Title: Taperin (TPRN), Homo sapiens

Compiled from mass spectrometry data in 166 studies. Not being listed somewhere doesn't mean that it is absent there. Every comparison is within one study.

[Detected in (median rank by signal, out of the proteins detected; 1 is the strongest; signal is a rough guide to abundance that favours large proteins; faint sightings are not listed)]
  Merkel cell carcinoma xenograft tumor (Homo sapiens with Mus musculus); no. 360 of 11000 (1 study)
  Flp-In T-REx 293 cells; no. 680 of 8300 (1 study)
  LS1034 cells; no. 890 of 7900 (1 study)
  RCC4 cells; no. 1500 of 6300 (1 study)
  jejunal enteroids; no. 1600 of 6700 (1 study)
  Hep3B2.1-7 cells; no. 1700 of 6600 (1 study)
  retinal pigment epithelium; no. 1800 of 7100 (1 study)
  iPSC-derived retinal pigment epithelium; no. 1900 of 7600 (1 study)
  MCF7 and T47D cells; no. 2000 of 7400 (1 study)
  intestinal organoid monolayers (Homo sapiens with microbial community); no. 2000 of 6300 (1 study)
  ARPE-19 cells; no. 2200 of 8300 (1 study)
  SNU-423 cells; no. 2200 of 6600 (1 study)
  colon goblet cells; no. 2200 of 6800 (1 study)
  induced hepatocytes; no. 2100 of 5900 (1 study)
  kidney tubules; no. 2100 of 5000 (1 study)
  BT-20 cells; no. 2700 of 8100 (1 study)
  LS180 cells; no. 3200 of 11000 (1 study)
  enteroids; no. 2500 of 6300 (1 study)
  Caco-2 cells; no. 2200 of 4900 (2 studies, 1900 to 2500)
  renal proximal tubular epithelial cells; no. 2500 of 6400 (1 study)
  renal proximal tubular epithelial cells (Homo sapiens with BK polyomavirus); no. 2600 of 6400 (1 study)
  heart left ventricle; no. 2400 of 5500 (1 study)
  1321N1 cells; no. 3300 of 11000 (1 study)
  ABC-1 cells; no. 1900 of 3300 (1 study)
  esophagus; no. 2200 of 4600 (2 studies, 810 to 3700)
  jejunal mucosa; no. 2700 of 6400 (1 study)
  kidney tubulointerstitium; no. 2800 of 6800 (1 study)
  MCF7 cells; no. 2800 of 6400 (11 studies, middle half 2500 to 4000)
  kidney cortex; no. 2800 of 6200 (1 study)
  Caco-2 cells (Homo sapiens with Severe acute respiratory syndrome coronavirus 2); no. 2600 of 4500 (1 study)
  BeWo b30 cells; no. 2200 of 3300 (1 study)
  jejunal enterocytes; no. 3100 of 6200 (1 study)
  GP2d cells; no. 3200 of 6700 (1 study)
  colorectal adenoma; no. 2900 of 5200 (2 studies, 2700 to 3000)
  KBM-7 cells; no. 3500 of 7500 (1 study)
  pancreas; no. 3000 of 5400 (2 studies, 2300 to 3700)
  hepatocytes; no. 3000 of 5100 (1 study)
  keratinocytes; no. 2700 of 4300 (1 study)
  OVCAR-3 cells; no. 3900 of 8700 (2 studies, 3100 to 4700)
  HaCaT cells; no. 3900 of 8400 (3 studies, 3600 to 5000)
  T47D cells; no. 2900 of 4800 (1 study)
  transplanted colon organoids; no. 3500 of 6700 (1 study)
  SNU-C5 cells (Homo sapiens with Escherichia coli); no. 4100 of 9100 (1 study)
  kidney; no. 2900 of 4500 (1 study)
  HEK293T cells; no. 3800 of 7400 (4 studies, 2700 to 6000)
  MRC-5 cells; no. 3400 of 5900 (1 study)
  foreskin fibroblasts; no. 4100 of 9000 (1 study)
  colorectal cancer organoids; no. 3500 of 6200 (1 study)
  intestinal epithelial cell monolayers; no. 3300 of 5500 (1 study)
  HaCaT cells (Homo sapiens with Human alphaherpesvirus 1); no. 3400 of 5800 (1 study)
  SW480 cells; no. 4000 of 7900 (5 studies, 3100 to 4600)
  MDA-MB-468 cells; no. 4600 of 11000 (1 study)
  SNU-C5 cells; no. 4100 of 8000 (1 study)
  low-grade serous ovarian carcinoma cell lines; no. 3400 of 5500 (1 study)
  MRC-5 cells (Homo sapiens with Simian adenovirus Y25 with Severe acute respiratory syndrome coronavirus 2); no. 3500 of 5900 (1 study)
  colorectal tumor; no. 4600 of 10000 (1 study)
  KM12C cells; no. 3800 of 6800 (1 study)
  KM12 cells; no. 3800 of 6700 (1 study)
  embryonic stem cells; no. 4500 of 9000 (1 study)
  BT-549 cells; no. 3300 of 4800 (1 study)
  HEL cells; no. 3500 of 5500 (1 study)
  HepG2 cells; no. 4300 of 8200 (7 studies, 3100 to 5300)
  Huh7 cells; no. 4300 of 8200 (5 studies, 3700 to 4700)
  colon organoids; no. 4200 of 7500 (1 study)
  Huh7 cells (Homo sapiens with MERS coronavirus); no. 4000 of 6900 (1 study)
  MFM223 and MDA-MB-231 cells; no. 4100 of 6900 (1 study)
  K562 cells; no. 4300 of 7600 (4 studies, 3200 to 4800)
  CaOV3 cells; no. 3500 of 5000 (1 study)
  A375 cells; no. 4500 of 8000 (3 studies, 3300 to 6100)
  gastric cancer cell lines; no. 4400 of 7500 (1 study)
  BT-474 cells; no. 4600 of 8000 (2 studies, 3700 to 5500)
  embryoid bodies; no. 5000 of 9500 (1 study)
  LS174T cells; no. 4000 of 6000 (1 study)
  fibroblasts; no. 4400 of 7300 (1 study)
  fibroblasts (Homo sapiens with Murine respirovirus); no. 4400 of 7300 (1 study)
  HCT116 cells; no. 4900 of 8800 (4 studies, 3800 to 6200)
  NCI-H1975 cells; no. 4700 of 7900 (1 study)
  HAP1 cells; no. 4400 of 7100 (2 studies, 4000 to 4900)
  fibroblasts (Homo sapiens with Human betaherpesvirus 5); no. 4400 of 6900 (1 study)
  MDA-MB-231 cells; no. 5100 of 9300 (3 studies, 4300 to 5900)
  BLM cells; no. 4700 of 7700 (1 study)
  cancer cell lines; no. 4300 of 6600 (1 study)
  SW1463 cells; no. 5000 of 8600 (1 study)
  HFFF-TERT fibroblasts (Homo sapiens with Human betaherpesvirus 5); no. 4700 of 7800 (1 study)
  colon cancer cells; no. 4200 of 6100 (1 study)
  MEL202 R625G-DEG cells; no. 4900 of 7900 (1 study)
  SH-SY5Y cells; no. 5100 of 8400 (1 study)
  induced pluripotent stem cells; no. 5000 of 8000 (7 studies, 3200 to 6600)
  RKO cells; no. 4800 of 7400 (1 study)
  HT-29 cells; no. 5500 of 9400 (2 studies, 5400 to 5600)
  NCI-H2030 cells; no. 5000 of 7900 (1 study)
  THP-1 macrophages; no. 4800 of 7100 (1 study)
  hTERT RPE-1 cells; no. 5100 of 7800 (2 studies, 4500 to 5700)
  MM.1S cells; no. 5000 of 7600 (2 studies, 4800 to 5200)
  SW620 cells; no. 5100 of 7900 (1 study)
  NB1 cells; no. 5300 of 8300 (2 studies, 4300 to 6300)
  SK-MEL-2 cells; no. 5200 of 8000 (1 study)
  SUM159PT cells; no. 5000 of 7200 (1 study)
  MIA PaCa-2 cells; no. 5200 of 7800 (2 studies, 4700 to 5700)
  HEK293 cells; no. 5500 of 8700 (3 studies, 4200 to 5800)
  SK-MEL-28 cells; no. 6200 of 11000 (1 study)
  trophectoderm-like cells; no. 5600 of 8600 (1 study)
  kidney tubular epithelial cells; no. 5700 of 9200 (1 study)
  U2OS cells; no. 5600 of 8800 (2 studies, 4600 to 6600)
  cultured cancer cells; no. 5500 of 8300 (1 study)
  SU.86.86 cells; no. 5400 of 7900 (1 study)
  PANC-1 cells; no. 5800 of 8600 (1 study)
  LPS141 cells; no. 5700 of 8200 (1 study)
  DLD-1 cells; no. 6100 of 9300 (2 studies, 5800 to 6300)
  HT-1080 cells; no. 5700 of 8200 (1 study)
  T-REx-293 cells; no. 6200 of 8900 (1 study)
  PSN1 cells; no. 6200 of 8900 (1 study)

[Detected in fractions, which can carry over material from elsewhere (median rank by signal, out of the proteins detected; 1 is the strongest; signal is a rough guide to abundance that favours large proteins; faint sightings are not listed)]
  retinal pigment epithelium, mitochondria-enriched fraction; no. 620 of 4100 (1 study)

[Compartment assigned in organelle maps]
  plasma membrane (UniProt gives cell projection and stereocilium); THP-1 cells

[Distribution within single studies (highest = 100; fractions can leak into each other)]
  large intestine cancer cell lines 100, stomach cancer cell lines 91, endometrium cancer cell lines 88, pancreas cancer cell lines 72, down to pleura cancer cell lines 20
  SK-BR-3 cells 100, MCF7 cells 69, HCC1954 cells 49, HCC1937 cells 47, down to HCC1569 cells 36
  HCC1419 cells 100, MCF7 cells 68, T47D cells 65, BT-20 cells 54, down to HCC38 cells 31
  hepatocytes 100, hepatic stellate cells 4, liver sinusoidal endothelial cells 2
  Hep3B cells 100, HuH-6 cells 64, Huh7 cells 45, PLC/PRF/5 cells 36, down to HLE cells 11
  MCF7 cells 100, NCI-H1975 cells 39, BLM cells 36, NCI-H2030 cells 31, down to A431 cells 8
  Hep3B cells 100, Huh-6 cells 64, Huh7 cells 45, PLC/PRF/5 cells 37, down to HLE cells 11

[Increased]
  differentiated cells vs stem cells, in differentiated epithelial cells of human colon organoids grown in vitro vs stem cells of human colon organoids grown in vitro: 2x (n=3)
  goblet cells vs stem cells, in goblet cells of human colon organoids grown in vitro vs stem cells of human colon organoids grown in vitro: 1.5x (n=3)
  invasive carcinoma vs FOXJ1-negative epithelium, in laser-microdissected epithelial cells from human fallopian tube lesions and high-grade serous carcinoma: 1.8x (n=6)
  hypoxia (1% O2, 1 week) vs normoxia (21% O2), in human HEK293 wild-type cells: 2.3x (n=3)
  MG132 vs DMSO in complete medium, in human HEK293T cells: 2.5x (n=4)
  MLN4924 vs DMSO in complete medium, in human HEK293T cells: 3.4x (n=4)
  MG132 vs DMSO in cysteine-free medium, in human HEK293T cells: 1.9x (n=4)
  MLN4924 vs DMSO in cysteine-free medium, in human HEK293T cells: 2.2x (n=4)
  induced hepatocytes vs iPSCs, both control, in induced hepatocytes differentiated from human iPSCs in culture vs human induced pluripotent stem cells: 2x (n=5)
  iPSC 201B7 vs parental dermal fibroblasts, in human induced pluripotent stem cells 201B7 vs human dermal fibroblasts HDF1388 in culture: 2.7x (n=3)
  day 7 of differentiation vs day 0 iPSCs, in human Ff-I01 iPSCs differentiated into hepatocyte-like cells in 2D culture: 2.4x (n=3)
  day 9 of differentiation vs day 0 iPSCs, in human Ff-I01 iPSCs differentiated into hepatocyte-like cells in 2D culture: 2x (n=3)
  day 11 of differentiation vs day 0 iPSCs, in human Ff-I01 iPSCs differentiated into hepatocyte-like cells in 2D culture: 1.9x (n=3)
  day 13 of differentiation vs day 0 iPSCs, in human Ff-I01 iPSCs differentiated into hepatocyte-like cells in 2D culture: 3.4x (n=3); this study has 2 more such comparisons
  apical-out suspension culture vs Matrigel culture, both in differentiation medium for 6 days, in human jejunal enteroids derived from adult stem cells: 2.7x (n=4)
  chronic BRAF-inhibitor resistant vs parental, both DMSO-treated, in human K029A melanoma cells: 1.5x (n=3)
  pitavastatin plus GGPP vs pitavastatin alone, in BRAF-inhibitor resistant cells, in human K029A melanoma cells: 1.4x (n=3)
  10 nM R1881 vs ethanol vehicle, in human LNCaP cells grown in charcoal-stripped serum medium: 2x (n=3)
  tamoxifen-resistant (TAMR) vs parental, both serum-starved and unstimulated, in human MCF7 breast cancer cells: 2.4x (n=3)
  tamoxifen-resistant (TAMR) cells with 4-hydroxytamoxifen vs parental cells in normal medium, in human MCF7 breast cancer cells: 1.6x (n=3)
  EZH2 inhibitor vs DMSO, in human OCI-Ly18 diffuse large B cell lymphoma cells: 1.9x (n=4)
  5 uM brequinar (24 h) vs DMSO, in human PaTu-8988T pancreatic cancer cells: 1.6x (n=3)
  10 µM TCBPA vs DMSO (8 days), in in vitro differentiated human SGBS adipocytes: 1.5x (n=4)
  FT671 vs DMSO, undifferentiated, in human SH-SY5Y neuroblastoma cells: quantified only in Undiff FT671 (n=3)
  MZ1-resistant vs parental, in human SUM159 breast cancer cells: 2.1x (n=4)

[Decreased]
  cortical organoids (IDMA medium) vs undifferentiated iPSCs, in 10-week cortical organoids differentiated from human induced pluripotent stem cells vs human induced pluripotent stem cells (UCLiOO017-A-1 line): quantified only in iPSC (n=3)
  polychromatophilic stage vs late basophilic stage, in FACS-sorted erythroid cells from in vitro differentiation of human CD34+ hematopoietic stem and progenitor cells: 1.8x (n=4)
  indisulam (24 h) vs DMSO, in human HCT116 cells: 2x (n=6)
  doxycycline-induced AFG3L2 E408Q vs uninduced (DMSO), in human HEK cells with inducible His-tagged AFG3L2: 1.6x (n=5)
  doxycycline-induced SPG7 E409Q vs uninduced (DMSO), in human HEK cells with inducible His-tagged SPG7: 3x (n=5)
  cysteine-free medium vs complete medium (24 h), in human HEK293T cells: 1.6x (n=4)
  10-fold excess cysteine vs complete medium (24 h), in human HEK293T cells: 2.3x (n=4)
  diclofenac plus interleukin-6 vs interleukin-6 alone, in human HepG2 hepatoma cells: 1.5x (n=3)
  diclofenac vs DMSO vehicle, in human HepG2 hepatoma cells: 1.7x (n=3)
  Torin2 (24 h) vs DMSO, in human HMC3 microglial cells: 2.3x (n=3)
  day 4 vs day 0 of neuronal differentiation, in H9 human embryonic stem cells differentiating into induced neurons by NGN2 induction: 1.4x (n=2)
  day 6 vs day 0 of neuronal differentiation, in H9 human embryonic stem cells differentiating into induced neurons by NGN2 induction: 1.4x (n=2)
  day 7 of neuronal induction vs undifferentiated iPSCs, in human iPSC-derived cells carrying doxycycline-inducible NGN2, cultured feeder-free: quantified only in iPSC (n=3)
  day 14 of neuronal induction vs undifferentiated iPSCs, in human iPSC-derived cells carrying doxycycline-inducible NGN2, cultured feeder-free: quantified only in iPSC (n=3)
  lesional psoriasis skin vs healthy control skin, in laser-microdissected inner epidermis (excluding stratum corneum) of human skin biopsies: 1.5x (n=8)
  Crohn's disease vs healthy control, in intestinal biopsies (ileum or colon) from newly diagnosed, treatment-naive patients and healthy controls: 1.6x (n=67)
  day 3 of neuronal differentiation vs undifferentiated iPSCs, in human KOLF2.1J iPSCs differentiated into neurons in culture: 5.8x (n=5)
  day 7 of neuronal differentiation vs undifferentiated iPSCs, in human KOLF2.1J iPSCs differentiated into neurons in culture: 5.5x (n=5)
  day 10 of neuronal differentiation vs undifferentiated iPSCs, in human KOLF2.1J iPSCs differentiated into neurons in culture: 4.4x (n=5)
  day 14 of neuronal differentiation vs undifferentiated iPSCs, in human KOLF2.1J iPSCs differentiated into neurons in culture: 5.6x (n=5); this study has 2 more such comparisons
  day 1 vs day 0 of doxycycline-induced NGN3 differentiation, in human NGN3-inducible iPSC-derived neurons (NGN3m line) differentiated in culture: quantified only in Day 0 (n=3)
  day 3 vs day 0 of doxycycline-induced NGN3 differentiation, in human NGN3-inducible iPSC-derived neurons (NGN3m line) differentiated in culture: quantified only in Day 0 (n=3)
  day 5 vs day 0 of doxycycline-induced NGN3 differentiation, in human NGN3-inducible iPSC-derived neurons (NGN3m line) differentiated in culture: quantified only in Day 0 (n=3)
  pitavastatin (24 h) vs DMSO, in BRAF-inhibitor resistant cells, in human K029A melanoma cells: 1.4x (n=3)
  pitavastatin (24 h) vs DMSO, in LacZ-expressing cells, in chronically BRAF-inhibitor adapted human K029A melanoma cells: 1.7x (n=3)
  lung tumor vs normal tumor-adjacent tissue, in lung tissue of non-small cell lung cancer patients: 2x (n=25)
  squamous cell carcinoma vs adenocarcinoma, in early-stage non-small cell lung cancer tumours: 1.4x (n=32)
  large cell neuroendocrine carcinoma vs adenocarcinoma, in early-stage non-small cell lung cancer tumours: 1.3x (n=10)
  co-culture with neural progenitor cells vs spheroids alone, in human MCF-7 breast cancer cells FACS-sorted from 3D spheroids: 1.5x (n=4)
  STARD7 shRNA knockdown vs control shRNA, in human MCF7 breast cancer cells: 2.9x (n=3)
  compound T (48 h) vs DMSO, in human NCI-H660 cells: 1.5x (n=3)
  12 h after enzymatic dissociation vs undissociated monolayer, in human induced pluripotent stem cell-derived retinal pigment epithelium monolayers: 1.4x (n=3)
  48 h after enzymatic dissociation vs undissociated monolayer, in human induced pluripotent stem cell-derived retinal pigment epithelium monolayers: 1.5x (n=3)
  differentiation for 10 days vs undifferentiated, wild type, in human SH-SY5Y neuroblastoma cells: 1.8x (n=3)
  10-fold excess cysteine vs complete medium (24 h), in human SKBR3 cells: 2.1x (n=3)
  CDS2 knockout vs control sgRNA, in human SK-MEL-2 melanoma cells: 2.1x (n=4)
  SW620 vs SW480 cells, in human SW620 colorectal adenocarcinoma cells vs human SW480 colorectal adenocarcinoma cells: 1.4x (n=3)
  Semliki Forest virus infection vs mock, in human THP-1 cells: 2.1x (n=4)
  MVA infection (12 h) vs mock-infected (12 h), in PMA-differentiated human THP-1 macrophages: 1.6x (n=2)
  MVA infection with cytosine arabinoside (12 h) vs mock-infected (12 h), in PMA-differentiated human THP-1 macrophages: 1.5x (n=2)

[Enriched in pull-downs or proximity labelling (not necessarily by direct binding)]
  anti-PP1 pull-down vs control IgG, mock-infected, 96 h, in co-immunoprecipitates from human foreskin fibroblasts (HFF): quantified only in PP1 mock 96 h (n=3)
  PP1alpha pull-down vs GFP alone, in Strep-Tactin pull-downs from human HEK293 Flp-In T-REx cells stably expressing Strep-HA tagged bait proteins: quantified only in PP1alpha bait (n=3)
  BioID-Myc-EYA4 pull-down vs BioID-Myc alone, in streptavidin pull-downs of biotinylated proteins from human HEK293T cells expressing BioID-Myc constructs: 3.6x (n=4)
  RPL19-9xFLAG pull-down vs parental HEK293T pull-down, in anti-FLAG pull-downs from human HEK293T cells: 3.3x (n=4)
  RPL28-9xFLAG pull-down vs parental HEK293T pull-down, in anti-FLAG pull-downs from human HEK293T cells: 2.1x (n=4)
  RPS18-9xFLAG pull-down vs parental HEK293T pull-down, in anti-FLAG pull-downs from human HEK293T cells: 2.4x (n=4)
  MCP-VIRF2-ICP4-11-MLLx3 pull-down vs unfused MCP pull-down, in anti-FLAG pull-downs from human HEK293T cells expressing dCas9 and a CXCR4-targeting gRNA: quantified only in VIRF2-ICP4-MLLx3 (n=4)
  MFN2 pull-down vs IgG control pull-down, in wild-type cells, in anti-MFN2 immunoprecipitations from human MShef11 embryonic stem cells vs anti-IgG control immunoprecipitations from human MShef11 embryonic stem cells: 3.3x (n=3)

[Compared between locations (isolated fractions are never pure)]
  hepatic stellate cells vs hepatocytes, in Homo sapiens: 19x lower (n=3)
  HepG2 cells vs PH5CH hepatocytes, in Homo sapiens: 1.5x lower (n=3)
  HLE cells vs PH5CH hepatocytes, in Homo sapiens: 2.6x lower (n=3)
  liver sinusoidal endothelial cells vs hepatocytes, in Homo sapiens: 34x lower (n=3)

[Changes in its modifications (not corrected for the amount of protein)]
  S188 phosphorylation (Q4KMQ1): 4 days vs 0 min of differentiation, in human pluripotent stem cells differentiating into cerebral organoids: 2.1x lower (n=4)
  S188 phosphorylation (Q4KMQ1): 8 days vs 0 min of differentiation, in human pluripotent stem cells differentiating into cerebral organoids: 1.6x lower (n=4)
  S202 phosphorylation (Q4KMQ1): 10% serum (10 min) vs untreated, in human BT-474 cells: 4.8x lower (n=4)
  S222 phosphorylation (Q4KMQ1): 30 min anti-IgM stimulation vs unstimulated, both with DMSO solvent, in human BL-2 Burkitt lymphoma cells: 1.6x higher (n=2)
  S222 phosphorylation (Q4KMQ1): 10% serum (10 min) vs untreated, in human DLD-1 cells: 5.5x higher (n=4)
  S241 phosphorylation (Q4KMQ1): MRTX1257 (24 h) vs DMSO, in human MIA PaCa-2 pancreatic cancer cells: 1.4x lower (n=4)
  S241 phosphorylation (Q4KMQ1): okadaic acid vs untreated, in human retinal pigment epithelial cells: 1.3x lower (n=3)
  S245 phosphorylation (Q4KMQ1): DYRK1A(WT)-SFB overexpression vs parental, in human RPE-1 retinal pigment epithelial cells: 1.9x higher (n=4)
  S245 phosphorylation (Q4KMQ1): kinase-dead DYRK1A(K188R)-SFB vs wild-type DYRK1A-SFB overexpression, in human RPE-1 retinal pigment epithelial cells: 1.8x lower (n=4)
  S264 phosphorylation (Q4KMQ1): cisplatin for 24 h vs untreated, V5-CT45 cells, in human OVCAR5 ovarian cancer cells: 3.5x higher (n=4)
  S264 phosphorylation (Q4KMQ1): ETC-159 (56 h) vs vehicle, in orthotopic xenograft tumours of human HPAF-II pancreatic cancer cells in NSG mice: 2.2x higher (n=5)
  S274 phosphorylation (Q4KMQ1): SCF (30 min) vs untreated, in human skin-derived mast cells cultured from skin: quantified only in SCF 30 min (n=3)
  S274 phosphorylation (Q4KMQ1): SCF (30 min) vs untreated, in human skin-derived mast cells cultured from foreskin tissue: quantified only in SCF 30 min (n=3)
  S274 phosphorylation (Q4KMQ1): ETC-159 (56 h) vs vehicle, in orthotopic xenograft tumours of human HPAF-II pancreatic cancer cells in NSG mice: 2.1x higher (n=5)
  S362 phosphorylation (Q4KMQ1): 30 min anti-IgM stimulation vs unstimulated, both with DMSO solvent, in human BL-2 Burkitt lymphoma cells: 1.5x higher (n=2)
  S362 phosphorylation (Q4KMQ1): cisplatin for 24 h vs untreated, V5 control cells, in human OVCAR5 ovarian cancer cells: 1.6x lower (n=4)
  S362 phosphorylation (Q4KMQ1): cisplatin for 24 h vs untreated, V5-CT45 cells, in human OVCAR5 ovarian cancer cells: 5.3x higher (n=4)
  S362 phosphorylation (Q4KMQ1): USP7 inhibitor (2 h) vs untreated, in human retinal pigment epithelial cells: 1.4x higher (n=3)
  S362 phosphorylation (Q4KMQ1): USP7 inhibitor (4 h) vs untreated, in human retinal pigment epithelial cells: 1.5x higher (n=2)
  S362 phosphorylation (Q4KMQ1): DYRK1B-SFB overexpression (doxycycline, 36 h) vs DYRK1B control line, in human RPE1 epithelial cells: 1.9x lower (n=2)
  S362 phosphorylation (Q4KMQ1): DYRK1A(WT)-SFB overexpression vs parental, in human RPE-1 retinal pigment epithelial cells: 2.6x higher (n=4)
  S362 phosphorylation (Q4KMQ1): kinase-dead DYRK1A(K188R)-SFB vs wild-type DYRK1A-SFB overexpression, in human RPE-1 retinal pigment epithelial cells: 2.9x lower (n=4)
  S362 phosphorylation (Q4KMQ1): lipid-tethered Siglec-9 glycopolypeptide vs vehicle, both with LPS for 5 min, in CMAS knockout THP-1 macrophages stimulated with LPS: 1.6x higher (n=3)
  S369 phosphorylation (Q4KMQ1): DYRK1A(WT)-SFB overexpression vs parental, in human RPE-1 retinal pigment epithelial cells: 2x higher (n=4)
  S369 phosphorylation (Q4KMQ1): kinase-dead DYRK1A(K188R)-SFB vs wild-type DYRK1A-SFB overexpression, in human RPE-1 retinal pigment epithelial cells: 2.7x lower (n=4)
  S418 phosphorylation (Q4KMQ1): MRTX1257 (24 h) vs DMSO, in human NCI-H358 lung cancer cells: 1.3x higher (n=4)
  S418 phosphorylation (Q4KMQ1): vvDD-IL2 vaccinia virus infection vs mock, in human PANC-1 pancreatic carcinoma cells: 1.4x lower (n=4)
  S418 phosphorylation (Q4KMQ1): DYRK1A(WT)-SFB overexpression vs parental, in human RPE-1 retinal pigment epithelial cells: 1.6x higher (n=4)
  S418 phosphorylation (Q4KMQ1): kinase-dead DYRK1A(K188R)-SFB vs wild-type DYRK1A-SFB overexpression, in human RPE-1 retinal pigment epithelial cells: 1.6x lower (n=4)
  S418 phosphorylation (Q4KMQ1): MRTX1257 (72 h) vs DMSO, in human SW837 colorectal cancer cells: 1.4x higher (n=4)
  T267 phosphorylation (Q4KMQ1): 10% serum (10 min) vs untreated, in human HaCaT cells: 17x higher (n=4)